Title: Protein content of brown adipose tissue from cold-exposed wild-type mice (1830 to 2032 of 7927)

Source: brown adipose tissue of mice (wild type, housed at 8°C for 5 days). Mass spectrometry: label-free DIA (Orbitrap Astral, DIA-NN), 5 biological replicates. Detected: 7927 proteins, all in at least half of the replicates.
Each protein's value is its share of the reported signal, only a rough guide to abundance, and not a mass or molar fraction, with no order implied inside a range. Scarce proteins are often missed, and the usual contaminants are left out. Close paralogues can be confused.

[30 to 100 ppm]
- Aacs
- Acot1
- Acvr1c
- Adrm1
- Arf6
- Arpp19
- Arsa
- Atp2a1
- Bag3
- Cbr2
- Cd59a
- Chchd1
- Chkb
- Chmp5
- Cr1l
- Ddx3x
- Dhrs9
- Dpp7
- Dync1li2
- Esam
- Fam98a
- Gart
- Gba1
- Gbp2
- Gltp
- Gopc
- Gpd1l
- Hmgb3
- Icam2
- Ints7
- Itpr1
- Kank3
- Lamb2
- Lima1
- Lman2l
- Map2k1
- Mrpl13
- Mrpl15
- Mrpl44
- Mtif2
- Myg1
- Myl6b
- Ndrg3
- Nhlrc2
- Opa3
- Pak2
- Papln
- Pdlim1
- Pkn1
- Plcd1
- Prdx4
- Raly
- Rraga
- Ruvbl2
- Shmt2
- Sirt5
- Slc27a1
- Snx6
- Sorbs3
- Specc1l
- Stxbp2
- Tjp1
- Tmod3
- Tmx4
- Ube2j1
- Ube2k
- Vps26b

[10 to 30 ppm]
- Abcb7
- Abcd2
- Abhd15
- Ablim3
- Acot7
- Acsm3
- Actg2
- Afg3l1
- Ank1
- Arglu1
- Art3
- Ass1
- Bri3bp
- C1qtnf9
- Capn1
- Cars1
- Cbx1
- Cbx3
- Cd38
- Cd5l
- Cdipt
- Cdk5
- Cds2
- Cenpv
- Cfd
- Ckmt2
- Clcn7
- Cmpk2
- Cog6
- Col18a1
- Copz1
- Crip1
- Cyp2b19
- Czib
- Dad1
- Dhfr
- Dnajb11
- Dpysl3
- Eea1
- Egfr
- Eif5b
- Entpd5
- Ephb4
- Ero1a
- Erp44
- Etf1
- Faf2
- Fbln5
- Flad1
- Fn3krp
- Fubp1
- G0s2
- Galk1
- Glg1
- Gosr1
- Gpat4
- Hint3
- Hnrnpa0
- Hsd17b11
- Htatip2
- Ifitm3
- Ipo5
- Itfg1
- Kdelr1
- Klhdc7a
- Lgals12
- Lrba
- Lrp1
- Lrpap1
- Map1b
- Map2k4
- Memo1
- Mrpl17
- Mrpl18
- Mrpl24
- Mrpl48
- Mrps24
- Mrps26
- Mrs2
- Mup17
- Mydgf
- Naa50
- Ndufaf3
- Nek9
- Nup98
- Nutf2
- Odr4
- Osbp
- Osbpl9
- Paics
- Pank4
- Pcbd2
- Pdap1
- Pdcl3
- Plpp3
- Pnpo
- Ppp1r7
- Ppp3ca
- Prkar1a
- Psat1
- Pts
- Qars1
- Rab34
- Rab3gap2
- Rer1
- Rock2
- RTRAF
- Scamp3
- Scfd1
- Scly
- Sec62
- Slc25a16
- Smyd2
- Spcs1
- Spta1
- Srp68
- Stt3b
- Tgm2
- Timm10
- Tmem33
- Tnpo1
- Tom1l2
- Tor1aip1
- Tpst2
- Tsnax
- Upf1
- Vac14
- Virma
- Vps13a
- Vps25
- Vps45
- Vtn
- Xaf1
- Xpnpep1
- Xpo1
- Zyx